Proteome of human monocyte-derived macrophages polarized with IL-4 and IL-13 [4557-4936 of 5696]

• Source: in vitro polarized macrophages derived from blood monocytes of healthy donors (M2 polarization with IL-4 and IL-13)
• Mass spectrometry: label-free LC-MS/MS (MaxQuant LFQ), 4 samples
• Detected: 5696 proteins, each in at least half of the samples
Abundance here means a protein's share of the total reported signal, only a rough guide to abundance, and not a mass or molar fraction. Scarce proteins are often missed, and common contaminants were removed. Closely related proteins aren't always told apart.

FCN1 (Ficolin-1): 3.5 ppm, seen in 3 of 4; PANK2 (Pantothenate kinase 2, mitochondrial): 3.5 ppm; EXOSC5 (Exosome complex component RRP46): 3.5 ppm, seen in 3 of 4; HDDC3 (Guanosine-3',5'-bis(diphosphate) 3'-pyrophosphohydrolase MESH1): 3.5 ppm; DNAJB14 (DnaJ homolog subfamily B member 14): 3.5 ppm; KCTD21 (BTB/POZ domain-containing protein KCTD21): 3.5 ppm; SLC7A11 (Cystine/glutamate transporter): 3.5 ppm; ZC3H13 (Zinc finger CCCH domain-containing protein 13): 3.5 ppm; SP140L (Nuclear body protein SP140-like protein): 3.5 ppm; CD151 (CD151 antigen): 3.5 ppm; PHAX (Phosphorylated adapter RNA export protein): 3.5 ppm; SLC8A1 (Sodium/calcium exchanger 1): 3.5 ppm, seen in 3 of 4; SUCNR1 (Succinate receptor 1): 3.5 ppm; ISY1 (Pre-mRNA-splicing factor ISY1 homolog): 3.5 ppm.
CLPTM1L (Lipid scramblase CLPTM1L): 3.5 ppm; TRIAP1 (TP53-regulated inhibitor of apoptosis 1): 3.5 ppm; CGGBP1 (CGG triplet repeat-binding protein 1): 3.5 ppm; AHCYL2 (Adenosylhomocysteinase 3): 3.4 ppm; TMBIM1 (Protein lifeguard 3): 3.4 ppm, seen in 3 of 4; SLC49A4 (Solute carrier family 49 member 4): 3.4 ppm; PUS7 (Pseudouridylate synthase 7 homolog): 3.4 ppm; CAMSAP1 (Calmodulin-regulated spectrin-associated protein 1): 3.4 ppm; FHIT (Bis(5'-adenosyl)-triphosphatase): 3.4 ppm; OBSCN (Obscurin): 3.4 ppm; SIRT5 (NAD-dependent protein deacylase sirtuin-5, mitochondrial): 3.4 ppm; AKR1C3 (Aldo-keto reductase family 1 member C3): 3.4 ppm, seen in 3 of 4; MRPS14 (Small ribosomal subunit protein uS14m): 3.4 ppm; INTS4 (Integrator complex subunit 4): 3.4 ppm.
CHD2 (Chromodomain-helicase-DNA-binding protein 2): 3.4 ppm; SLC9A1 (Sodium/hydrogen exchanger 1): 3.4 ppm; CCDC97 (Coiled-coil domain-containing protein 97): 3.4 ppm; C2CD2L (Phospholipid transfer protein C2CD2L): 3.4 ppm; NCKIPSD (NCK-interacting protein with SH3 domain): 3.4 ppm; NHEJ1 (Non-homologous end-joining factor 1): 3.4 ppm; CRNKL1 (Crooked neck-like protein 1): 3.4 ppm; RBBP6 (E3 ubiquitin-protein ligase RBBP6): 3.4 ppm; DNTTIP1 (Deoxynucleotidyltransferase terminal-interacting protein 1): 3.4 ppm; UNC119 (Protein unc-119 homolog A): 3.4 ppm; ANKRD17 (Ankyrin repeat domain-containing protein 17): 3.4 ppm; NSRP1 (Nuclear speckle splicing regulatory protein 1): 3.4 ppm; SSNA1 (Microtubule nucleation factor SSNA1): 3.4 ppm; ORAI1 (Calcium release-activated calcium channel protein 1): 3.4 ppm.
SCRN2 (Secernin-2): 3.4 ppm; DDX51 (ATP-dependent RNA helicase DDX51): 3.4 ppm; VKORC1L1 (vitamin-K-epoxide reductase (warfarin-sensitive)): 3.4 ppm; TLR1 (Toll-like receptor 1): 3.4 ppm; CDC23 (Cell division cycle protein 23 homolog): 3.4 ppm; NAA35 (N-alpha-acetyltransferase 35, NatC auxiliary subunit): 3.4 ppm; DENND1A (DENN domain-containing protein 1A): 3.4 ppm; INPP1 (Inositol polyphosphate 1-phosphatase): 3.3 ppm; MTHFS (5-formyltetrahydrofolate cyclo-ligase): 3.3 ppm; GBP5 (Guanylate-binding protein 5): 3.3 ppm; ARID1B (AT-rich interactive domain-containing protein 1B): 3.3 ppm; CFAP20 (Cilia- and flagella-associated protein 20): 3.3 ppm; KRTCAP2 (Dolichyl-diphosphooligosaccharide--protein glycosyltransferase subunit KCP2): 3.3 ppm; METTL26 (Methyltransferase-like 26): 3.3 ppm.
ARIH2 (E3 ubiquitin-protein ligase ARIH2): 3.3 ppm; RCC1L (RCC1-like G exchanging factor-like protein): 3.3 ppm; NR2C2AP (Nuclear receptor 2C2-associated protein): 3.3 ppm; HGSNAT (Heparan-alpha-glucosaminide N-acetyltransferase): 3.3 ppm; C11orf98 (Uncharacterized protein C11orf98): 3.3 ppm; ITGB3 (Integrin beta-3): 3.3 ppm; OASL (2'-5'-oligoadenylate synthase-like protein): 3.3 ppm, seen in 2 of 4; DDX56 (Probable ATP-dependent RNA helicase DDX56): 3.3 ppm; PUM2 (Pumilio homolog 2): 3.3 ppm; CTDSP1 (Carboxy-terminal domain RNA polymerase II polypeptide A small phosphatase 1): 3.3 ppm; NCOR2 (Nuclear receptor corepressor 2): 3.3 ppm; SEC22A (Vesicle-trafficking protein SEC22a): 3.3 ppm; DDHD1 (Phospholipase DDHD1): 3.2 ppm; TMLHE (Trimethyllysine dioxygenase, mitochondrial): 3.2 ppm.
MPHOSPH8 (M-phase phosphoprotein 8): 3.2 ppm; ZC3HC1 (Zinc finger C3HC-type protein 1): 3.2 ppm; FBXO30 (F-box only protein 30): 3.2 ppm; CCPG1 (Cell cycle progression protein 1): 3.2 ppm, seen in 3 of 4; TMEM97 (Sigma intracellular receptor 2): 3.2 ppm; DDA1 (DET1- and DDB1-associated protein 1): 3.2 ppm; MRPL55 (Large ribosomal subunit protein mL55): 3.2 ppm; RNF123 (E3 ubiquitin-protein ligase RNF123): 3.2 ppm; SUN1 (SUN domain-containing protein 1): 3.2 ppm; HECA (Headcase protein homolog): 3.2 ppm; TOR2A (Torsin-2A): 3.2 ppm; GDAP1 (Ganglioside-induced differentiation-associated protein 1): 3.2 ppm; PWP2 (Periodic tryptophan protein 2 homolog): 3.2 ppm; UBAP2 (Ubiquitin-associated protein 2): 3.2 ppm.
IFNGR1 (Interferon gamma receptor 1): 3.2 ppm; CD93 (Complement component C1q receptor): 3.2 ppm, seen in 2 of 4; METTL3 (N(6)-adenosine-methyltransferase catalytic subunit METTL3): 3.2 ppm; TERF2 (Telomeric repeat-binding factor 2): 3.2 ppm; XPC (DNA repair protein complementing XP-C cells): 3.2 ppm; SLC11A1 (Natural resistance-associated macrophage protein 1): 3.2 ppm; STARD7 (StAR-related lipid transfer protein 7, mitochondrial): 3.2 ppm, seen in 3 of 4; RFFL (E3 ubiquitin-protein ligase rififylin): 3.2 ppm; MICU1 (Calcium uptake protein 1, mitochondrial): 3.2 ppm; SIRT6 (NAD-dependent protein deacylase sirtuin-6): 3.2 ppm; EED (Polycomb protein EED): 3.1 ppm; DGUOK (Deoxyguanosine kinase, mitochondrial): 3.1 ppm, seen in 3 of 4; KCNK6 (Potassium channel subfamily K member 6): 3.1 ppm; NSA2 (Ribosome biogenesis protein NSA2 homolog): 3.1 ppm.
ZC2HC1A (Zinc finger C2HC domain-containing protein 1A): 3.1 ppm; NDUFA1 (NADH dehydrogenase [ubiquinone] 1 alpha subcomplex subunit 1): 3.1 ppm; GRWD1 (Glutamate-rich WD repeat-containing protein 1): 3.1 ppm; STARD5 (StAR-related lipid transfer protein 5): 3.1 ppm; MRPS33 (Small ribosomal subunit protein mS33): 3.1 ppm; BCL7C (B-cell CLL/lymphoma 7 protein family member C): 3.1 ppm; SH3TC1 (SH3 domain and tetratricopeptide repeat-containing protein 1): 3.1 ppm; STARD3NL (STARD3 N-terminal-like protein): 3.1 ppm, seen in 2 of 4; FTSJ1 (tRNA (cytidine(32)/guanosine(34)-2'-O)-methyltransferase): 3.1 ppm; SCRN3 (Secernin-3): 3.1 ppm; VRK2 (Serine/threonine-protein kinase VRK2): 3.1 ppm; COQ10B (Coenzyme Q-binding protein COQ10 homolog B, mitochondrial): 3.1 ppm; RBP1 (Retinol-binding protein 1): 3.1 ppm; MKKS (Alternative protein MKKS): 3.1 ppm.
POM121C/POM121 (Nuclear envelope pore membrane protein POM 121C): 3.1 ppm, seen in 3 of 4; BCKDHB (2-oxoisovalerate dehydrogenase subunit beta, mitochondrial): 3.1 ppm; PAFAH2 (Platelet-activating factor acetylhydrolase 2, cytoplasmic): 3.1 ppm; SLC66A3 (Solute carrier family 66 member 3): 3.1 ppm; MGAT4A (Alpha-1,3-mannosyl-glycoprotein 4-beta-N-acetylglucosaminyltransferase A): 3.1 ppm; ZNF512 (Zinc finger protein 512): 3.1 ppm, seen in 3 of 4; PPP1R3D (Protein phosphatase 1 regulatory subunit 3D): 3.1 ppm; NDUFB6/FBXO33 (NADH dehydrogenase [ubiquinone] 1 beta subcomplex subunit 6): 3.1 ppm; ACAP1 (Arf-GAP with coiled-coil, ANK repeat and PH domain-containing protein 1): 3.1 ppm; ABCB8 (Mitochondrial potassium channel ATP-binding subunit): 3.1 ppm; CRTC2 (CREB-regulated transcription coactivator 2): 3.1 ppm; STK39 (STE20/SPS1-related proline-alanine-rich protein kinase): 3 ppm; GORASP1 (Golgi reassembly-stacking protein 1): 3 ppm; SDHD (Succinate dehydrogenase [ubiquinone] cytochrome b small subunit, mitochondrial): 3 ppm.
SPIRE1 (Protein spire homolog 1): 3 ppm; L3HYPDH (Trans-3-hydroxy-L-proline dehydratase): 3 ppm, seen in 3 of 4; SIPA1L1 (Signal-induced proliferation-associated 1-like protein 1): 3 ppm, seen in 3 of 4; NUDT16L1 (Tudor-interacting repair regulator protein): 3 ppm; GNL2 (Nucleolar GTP-binding protein 2): 3 ppm; RASA3 (Ras GTPase-activating protein 3): 3 ppm; KATNA1 (Katanin p60 ATPase-containing subunit A1): 3 ppm, seen in 3 of 4; CCNYL1 (Cyclin-Y-like protein 1): 3 ppm; GNG7 (Guanine nucleotide-binding protein G(I)/G(S)/G(O) subunit gamma-7): 3 ppm, seen in 3 of 4; DUSP12 (Dual specificity protein phosphatase 12): 3 ppm; ATP7A (Copper-transporting ATPase 1): 3 ppm; HDAC3 (Histone deacetylase 3): 3 ppm; ARHGAP12 (Rho GTPase-activating protein 12): 3 ppm, seen in 3 of 4; MRPL35 (Large ribosomal subunit protein bL35m): 3 ppm.
C3orf38 (Uncharacterized protein C3orf38): 3 ppm; NAA38 (N-alpha-acetyltransferase 38, NatC auxiliary subunit): 3 ppm; PDLIM4 (PDZ and LIM domain protein 4): 3 ppm, seen in 3 of 4; XXYLT1 (Xyloside xylosyltransferase 1): 3 ppm; EI24 (Etoposide-induced protein 2.4 homolog): 3 ppm; SEPTIN3 (Neuronal-specific septin-3): 3 ppm, seen in 3 of 4; DSE (Dermatan-sulfate epimerase): 3 ppm; YIF1A (Protein YIF1A): 3 ppm; BLOC1S6 (Biogenesis of lysosome-related organelles complex 1 subunit 6): 3 ppm; C14orf119 (Uncharacterized protein C14orf119): 3 ppm; NFKBIB (NF-kappa-B inhibitor beta): 3 ppm; TNFSF13/TNFSF12 (Tumor necrosis factor ligand superfamily member 13): 3 ppm; YIPF6 (Protein YIPF6): 3 ppm; BRI3BP (BRI3-binding protein): 3 ppm.
DENND1C (DENN domain-containing protein 1C): 3 ppm; DNMBP (Dynamin-binding protein): 3 ppm; MCL1 (Induced myeloid leukemia cell differentiation protein Mcl-1): 3 ppm; SNX11 (Sorting nexin-11): 3 ppm, seen in 3 of 4; CASP9 (Caspase-9): 3 ppm; RIT1 (GTP-binding protein Rit1): 3 ppm; UBAC2 (Ubiquitin-associated domain-containing protein 2): 3 ppm; CARD8 (Caspase recruitment domain-containing protein 8): 3 ppm; UCKL1 (Uridine-cytidine kinase-like 1): 2.9 ppm; MSH2 (DNA mismatch repair protein Msh2): 2.9 ppm; RSF1 (Remodeling and spacing factor 1): 2.9 ppm; BNIP3L (BCL2/adenovirus E1B 19 kDa protein-interacting protein 3-like): 2.9 ppm; DNAJC19 (Mitochondrial import inner membrane translocase subunit TIM14): 2.9 ppm; VSIR (V-type immunoglobulin domain-containing suppressor of T-cell activation): 2.9 ppm.
ANKRD27 (Ankyrin repeat domain-containing protein 27): 2.9 ppm; PISD (Phosphatidylserine decarboxylase proenzyme, mitochondrial): 2.9 ppm; ZC3H7B (Zinc finger CCCH domain-containing protein 7B): 2.9 ppm; NELFCD (Negative elongation factor C/D): 2.9 ppm; SNX10 (Sorting nexin-10): 2.9 ppm; PPFIBP1 (Liprin-beta-1): 2.9 ppm; UTP20 (Small subunit processome component 20 homolog): 2.9 ppm; RBM19 (Probable RNA-binding protein 19): 2.9 ppm; CCDC32 (Coiled-coil domain-containing protein 32): 2.9 ppm; USF2 (Upstream stimulatory factor 2): 2.9 ppm; ZNG1E/ZNG1C/ZNG1F/… (Zinc-regulated GTPase metalloprotein activator 1E): 2.9 ppm; TATDN3 (Deoxyribonuclease TATDN3): 2.9 ppm; L2HGDH (L-2-hydroxyglutarate dehydrogenase, mitochondrial): 2.9 ppm; LHFPL2 (LHFPL tetraspan subfamily member 2 protein): 2.9 ppm.
ITFG1 (T-cell immunomodulatory protein): 2.9 ppm; MT1F (Metallothionein-1F): 2.9 ppm; LDLR (Low-density lipoprotein receptor): 2.9 ppm; DDX47 (Probable ATP-dependent RNA helicase DDX47): 2.9 ppm; ECHDC3 (Enoyl-CoA hydratase domain-containing protein 3, mitochondrial): 2.9 ppm, seen in 3 of 4; SAP130 (Histone deacetylase complex subunit SAP130): 2.9 ppm; MTF1 (Metal regulatory transcription factor 1): 2.9 ppm; ZMAT2 (Zinc finger matrin-type protein 2): 2.9 ppm; SAT2 (Thialysine N-epsilon-acetyltransferase): 2.8 ppm; NAA16 (N-alpha-acetyltransferase 16, NatA auxiliary subunit): 2.8 ppm; CHD1L (Chromodomain-helicase-DNA-binding protein 1-like): 2.8 ppm; USP32 (Ubiquitin carboxyl-terminal hydrolase 32): 2.8 ppm; HERPUD1 (Homocysteine-responsive endoplasmic reticulum-resident ubiquitin-like domain member 1 protein): 2.8 ppm; ZFP91 (E3 ubiquitin-protein ligase ZFP91): 2.8 ppm.
ZC3H11A (Zinc finger CCCH domain-containing protein 11A): 2.8 ppm; TBC1D4 (TBC1 domain family member 4): 2.8 ppm; RFC2 (Replication factor C subunit 2): 2.8 ppm; SEPTIN8 (Septin-8): 2.8 ppm; HERC1 (Probable E3 ubiquitin-protein ligase HERC1): 2.8 ppm; CWC27 (Spliceosome-associated protein CWC27 homolog): 2.8 ppm; FEZ2 (Fasciculation and elongation protein zeta-2): 2.8 ppm; ING4 (Inhibitor of growth protein 4): 2.8 ppm; ZNF30 (Zinc finger protein 30): 2.8 ppm; DRAM2 (DNA damage-regulated autophagy modulator protein 2): 2.8 ppm; PI4K2B (Phosphatidylinositol 4-kinase type 2-beta): 2.8 ppm; MCUB (Calcium uniporter regulatory subunit MCUb, mitochondrial): 2.8 ppm; TP53BP1 (TP53-binding protein 1): 2.8 ppm; SNX15 (Sorting nexin-15): 2.8 ppm.
CRYBB1 (Beta-crystallin B1): 2.8 ppm; GOLM2 (Protein GOLM2): 2.8 ppm; LILRA2 (Leukocyte immunoglobulin-like receptor subfamily A member 2): 2.8 ppm; COMMD3-BMI1 (Polycomb complex protein BMI-1): 2.8 ppm; USP33 (Ubiquitin carboxyl-terminal hydrolase 33): 2.8 ppm; ATG14 (Beclin 1-associated autophagy-related key regulator): 2.8 ppm; STXBP5 (Syntaxin-binding protein 5): 2.8 ppm; TTC7A (Tetratricopeptide repeat protein 7A): 2.8 ppm; SLC7A7 (Y+L amino acid transporter 1): 2.8 ppm, seen in 3 of 4; NFX1 (Transcriptional repressor NF-X1): 2.8 ppm; H1-4 (Histone H1.4): 2.7 ppm, seen in 3 of 4; TFE3 (Transcription factor E3): 2.7 ppm, seen in 3 of 4; ITGA4 (Integrin alpha-4): 2.7 ppm; GLE1 (mRNA export factor GLE1): 2.7 ppm.
ATG13 (Autophagy-related protein 13): 2.7 ppm; PUM3 (Pumilio homolog 3): 2.7 ppm; DPH5 (Diphthine methyl ester synthase): 2.7 ppm; HSD17B7 (3-keto-steroid reductase/17-beta-hydroxysteroid dehydrogenase 7): 2.7 ppm; USE1 (Vesicle transport protein USE1): 2.7 ppm; BAD (Bcl2-associated agonist of cell death): 2.7 ppm; DEF8 (Differentially expressed in FDCP 8 homolog): 2.7 ppm; SMPD1 (Sphingomyelin phosphodiesterase): 2.7 ppm; PTAR1 (Protein prenyltransferase alpha subunit repeat-containing protein 1): 2.7 ppm; AFG2B (ATPase family gene 2 protein homolog B): 2.7 ppm; DCAF13 (DDB1- and CUL4-associated factor 13): 2.7 ppm; SETX (Probable helicase senataxin): 2.7 ppm; MOB3B (MOB kinase activator 3B): 2.7 ppm; PRPF39 (Pre-mRNA-processing factor 39): 2.7 ppm.
CMC4 (Cx9C motif-containing protein 4): 2.7 ppm; ITPRIP (Inositol 1,4,5-trisphosphate receptor-interacting protein): 2.7 ppm; MFSD8 (Major facilitator superfamily domain-containing protein 8): 2.7 ppm; MLLT1 (Protein ENL): 2.7 ppm; ABCB4 (Phosphatidylcholine translocator ABCB4): 2.7 ppm; ULK3 (Serine/threonine-protein kinase ULK3): 2.7 ppm; RFT1 (Man(5)GlcNAc(2)-PP-dolichol translocation protein RFT1): 2.7 ppm, seen in 3 of 4; ZNF428 (Zinc finger protein 428): 2.7 ppm; BRD1 (Bromodomain-containing protein 1): 2.7 ppm, seen in 3 of 4; PITPNM1 (Membrane-associated phosphatidylinositol transfer protein 1): 2.7 ppm; MTMR3 (Phosphatidylinositol-3,5-bisphosphate 3-phosphatase MTMR3): 2.7 ppm; POLR2D (DNA-directed RNA polymerase II subunit RPB4): 2.7 ppm; FAM210A (Protein FAM210A): 2.7 ppm; CCRL2 (C-C chemokine receptor-like 2): 2.7 ppm.
KAT7 (Histone acetyltransferase KAT7): 2.6 ppm; PRCC (Proline-rich protein PRCC): 2.6 ppm, seen in 3 of 4; MRPS12 (Small ribosomal subunit protein uS12m): 2.6 ppm; RBM6 (RNA-binding protein 6): 2.6 ppm; CD2BP2 (CD2 antigen cytoplasmic tail-binding protein 2): 2.6 ppm; PDCD1LG2 (Programmed cell death 1 ligand 2): 2.6 ppm; OMA1 (Metalloendopeptidase OMA1, mitochondrial): 2.6 ppm; SLC25A35 (Solute carrier family 25 member 35): 2.6 ppm, seen in 3 of 4; VSIG4 (V-set and immunoglobulin domain-containing protein 4): 2.6 ppm, seen in 3 of 4; QSOX1 (Sulfhydryl oxidase 1): 2.6 ppm; SNX14 (Sorting nexin-14): 2.6 ppm; ZSWIM8 (Zinc finger SWIM domain-containing protein 8): 2.6 ppm; LIN7C (Protein lin-7 homolog C): 2.6 ppm; NGDN (Neuroguidin): 2.6 ppm, seen in 3 of 4.
ELF1 (ETS-related transcription factor Elf-1): 2.6 ppm; MED18 (Mediator of RNA polymerase II transcription subunit 18): 2.6 ppm; COA4 (Cytochrome c oxidase assembly factor 4 homolog, mitochondrial): 2.6 ppm; TTC39C (Tetratricopeptide repeat protein 39C): 2.6 ppm; AKR1D1 (Aldo-keto reductase family 1 member D1): 2.6 ppm, seen in 3 of 4; ZMYND8 (MYND-type zinc finger-containing chromatin reader ZMYND8): 2.6 ppm; MED14 (Mediator of RNA polymerase II transcription subunit 14): 2.6 ppm; WDSUB1 (WD repeat, SAM and U-box domain-containing protein 1): 2.6 ppm; ASF1A (Histone chaperone ASF1A): 2.6 ppm, seen in 3 of 4; CALCOCO1 (Calcium-binding and coiled-coil domain-containing protein 1): 2.6 ppm; TLK1 (Serine/threonine-protein kinase tousled-like 1): 2.6 ppm; STX17 (Syntaxin-17): 2.6 ppm; DDX49 (Probable ATP-dependent RNA helicase DDX49): 2.6 ppm, seen in 3 of 4; CMC2 (COX assembly mitochondrial protein 2 homolog): 2.6 ppm.
STK17B (Serine/threonine-protein kinase 17B): 2.6 ppm; SMDT1 (Essential MCU regulator, mitochondrial): 2.6 ppm, seen in 3 of 4; ZDHHC13 (Palmitoyltransferase ZDHHC13): 2.6 ppm; TMEM115 (Transmembrane protein 115): 2.5 ppm; WIPI1 (WD repeat domain phosphoinositide-interacting protein 1): 2.5 ppm; NUDT18 (8-oxo-dGDP phosphatase NUDT18): 2.5 ppm; PTPRA (Receptor-type tyrosine-protein phosphatase alpha): 2.5 ppm; DSP (Desmoplakin): 2.5 ppm; CRYBG3 (Very large A-kinase anchor protein): 2.5 ppm; GPN1 (GPN-loop GTPase 1): 2.5 ppm; C6orf120 (UPF0669 protein C6orf120): 2.5 ppm, seen in 3 of 4; OSBPL2 (Oxysterol-binding protein-related protein 2): 2.5 ppm; EARS2 (Nondiscriminating glutamyl-tRNA synthetase EARS2, mitochondrial): 2.5 ppm; WFS1 (Wolframin): 2.5 ppm.
PTDSS2 (Phosphatidylserine synthase 2): 2.5 ppm, seen in 3 of 4; DAG1 (Dystroglycan 1): 2.5 ppm; ATF2 (Cyclic AMP-dependent transcription factor ATF-2): 2.5 ppm; GOLGA7 (Golgin subfamily A member 7): 2.5 ppm; CASK (Peripheral plasma membrane protein CASK): 2.5 ppm; UPRT (Uracil phosphoribosyltransferase homolog): 2.5 ppm; CDC123 (Translation initiation factor eIF2 assembly protein): 2.5 ppm; HACL1 (2-hydroxyacyl-CoA lyase 1): 2.5 ppm; ST3GAL1 (CMP-N-acetylneuraminate-beta-galactosamide-alpha-2,3-sialyltransferase 1): 2.5 ppm; INTS2 (Integrator complex subunit 2): 2.5 ppm; PPP3CC (Serine/threonine-protein phosphatase 2B catalytic subunit gamma isoform): 2.5 ppm; PPP2R5C (Serine/threonine-protein phosphatase 2A 56 kDa regulatory subunit gamma isoform): 2.5 ppm; GTF2H1 (General transcription factor IIH subunit 1): 2.5 ppm; KIDINS220 (Kinase D-interacting substrate of 220 kDa): 2.5 ppm.
LAMP3 (Lysosome-associated membrane glycoprotein 3): 2.4 ppm; FBXL8 (F-box/LRR-repeat protein 8): 2.4 ppm, seen in 3 of 4; TIMP2 (Metalloproteinase inhibitor 2): 2.4 ppm; TBCK (TBC domain-containing protein kinase-like protein): 2.4 ppm; ABL1 (Tyrosine-protein kinase ABL1): 2.4 ppm; RB1CC1 (RB1-inducible coiled-coil protein 1): 2.4 ppm; BRAF (Serine/threonine-protein kinase B-raf): 2.4 ppm; CHRAC1 (Chromatin accessibility complex protein 1): 2.4 ppm; ZGPAT (Zinc finger CCCH-type with G patch domain-containing protein): 2.4 ppm; WDR45B (WD repeat domain phosphoinositide-interacting protein 3): 2.4 ppm, seen in 3 of 4; BOLA3 (BolA-like protein 3): 2.4 ppm, seen in 3 of 4; MOCS2 (Molybdopterin synthase catalytic subunit): 2.4 ppm, seen in 3 of 4; PIGU (GPI-anchor transamidase component PIGU): 2.4 ppm; ERO1B (ERO1-like protein beta): 2.4 ppm.
FASTKD2 (FAST kinase domain-containing protein 2, mitochondrial): 2.4 ppm; DNASE1L1 (Deoxyribonuclease-1-like 1): 2.4 ppm; RUNX3 (Runt-related transcription factor 3): 2.4 ppm; OARD1 (ADP-ribose glycohydrolase OARD1): 2.4 ppm; PIGG (GPI ethanolamine phosphate transferase 2, catalytic subunit): 2.4 ppm; CBR4 (3-oxoacyl-[acyl-carrier-protein] reductase): 2.4 ppm; CD37 (Leukocyte antigen CD37): 2.4 ppm; IKZF1 (DNA-binding protein Ikaros): 2.4 ppm; MPHOSPH10 (U3 small nucleolar ribonucleoprotein protein MPP10): 2.4 ppm; MRPL57 (Large ribosomal subunit protein mL63): 2.4 ppm; UTP11 (Probable U3 small nucleolar RNA-associated protein 11): 2.4 ppm, seen in 3 of 4; SCARF1 (Scavenger receptor class F member 1): 2.4 ppm; FAM114A1 (Protein NOXP20): 2.4 ppm; ATXN1 (Ataxin-1): 2.4 ppm.
BCAS3 (BCAS3 microtubule associated cell migration factor): 2.4 ppm; Mgu (Uroporphyrinogen-III synthase): 2.4 ppm; NCS1 (Neuronal calcium sensor 1): 2.4 ppm, seen in 3 of 4; IMP4 (U3 small nucleolar ribonucleoprotein protein IMP4): 2.4 ppm; WDR70 (WD repeat-containing protein 70): 2.4 ppm; TTN (Titin): 2.4 ppm; POLE3 (DNA polymerase epsilon subunit 3): 2.4 ppm; CARD6 (Caspase recruitment domain-containing protein 6): 2.3 ppm, seen in 3 of 4; TYK2 (Non-receptor tyrosine-protein kinase TYK2): 2.3 ppm; GTF3C4 (General transcription factor 3C polypeptide 4): 2.3 ppm; PPCDC (Phosphopantothenoylcysteine decarboxylase): 2.3 ppm; IQSEC2 (IQ motif and SEC7 domain-containing protein 2): 2.3 ppm, seen in 2 of 4; GTF3C3 (General transcription factor 3C polypeptide 3): 2.3 ppm; DR1 (Protein Dr1): 2.3 ppm.
POLD3 (DNA polymerase delta subunit 3): 2.3 ppm, seen in 3 of 4; SLC25A46 (Mitochondrial outer membrane protein SLC25A46): 2.3 ppm, seen in 3 of 4; DNAJC21 (DnaJ homolog subfamily C member 21): 2.3 ppm; RFK (Riboflavin kinase): 2.3 ppm; NCBP3 (Nuclear cap-binding protein subunit 3): 2.3 ppm; FAM118B (Protein FAM118B): 2.3 ppm; CHDH (Choline dehydrogenase, mitochondrial): 2.3 ppm; AQP9 (Aquaporin-9): 2.3 ppm, seen in 3 of 4; DIDO1 (Death-inducer obliterator 1): 2.3 ppm, seen in 2 of 4; UTP6 (U3 small nucleolar RNA-associated protein 6 homolog): 2.3 ppm; ARID2 (AT-rich interactive domain-containing protein 2): 2.3 ppm, seen in 3 of 4; PDRG1 (p53 and DNA damage-regulated protein 1): 2.3 ppm; DMAC1 (Distal membrane-arm assembly complex protein 1): 2.3 ppm; KRI1 (Protein KRI1 homolog): 2.3 ppm.
ENDOD1 (Endonuclease domain-containing 1 protein): 2.3 ppm; MTIF3 (Translation initiation factor IF-3, mitochondrial): 2.3 ppm; HSF1/HSF2 (Heat shock factor protein 1): 2.3 ppm; C18orf32 (UPF0729 protein C18orf32): 2.3 ppm; RABAC1 (Prenylated Rab acceptor protein 1): 2.3 ppm; TRAPPC6A (Trafficking protein particle complex subunit 6A): 2.3 ppm; INTS8 (Integrator complex subunit 8): 2.3 ppm, seen in 3 of 4; USP16 (Ubiquitin carboxyl-terminal hydrolase 16): 2.3 ppm; NRF1 (Nuclear respiratory factor 1): 2.3 ppm; SRGN (Serglycin): 2.3 ppm; COX8A (Cytochrome c oxidase subunit 8A, mitochondrial): 2.3 ppm; CLCN6 (H(+)/Cl(-) exchange transporter 6): 2.3 ppm; ALG9 (Alpha-1,2-mannosyltransferase ALG9): 2.3 ppm, seen in 3 of 4; KDM2A (Lysine-specific demethylase 2A): 2.3 ppm.
SLC66A2 (Solute carrier family 66 member 2): 2.3 ppm; RABGAP1L (Rab GTPase-activating protein 1-like): 2.2 ppm.